mpc2 – Probable mitochondrial pyruvate carrier 2 in Schizosaccharomyces pombe

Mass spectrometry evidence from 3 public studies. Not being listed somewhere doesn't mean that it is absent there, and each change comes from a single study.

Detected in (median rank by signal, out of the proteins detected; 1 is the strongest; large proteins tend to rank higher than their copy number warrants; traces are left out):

- cultured cells | #1400 of 3000 (2 studies, 1100 to 1600)

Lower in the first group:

- fission yeast p41-nmt1:slp1 cells grown in EMM; thiamine (5 h, slp1 repression) vs 0 h: 1.5x (n=4)
- fission yeast p41-nmt1:slp1 cells grown in EMM; thiamine (6 h, slp1 repression) vs 0 h: 1.5x (n=4)
- Schizosaccharomyces pombe whole-cell lysates; phosphate-free medium for 4 h vs before starvation: 1.3x
- Schizosaccharomyces pombe whole-cell lysates; phosphate-free medium for 8 h vs before starvation: 1.7x
- Schizosaccharomyces pombe whole-cell lysates; phosphate-free medium for 12 h vs before starvation: 2x
- Schizosaccharomyces pombe whole-cell lysates; phosphate-free medium for 24 h vs before starvation: 1.9x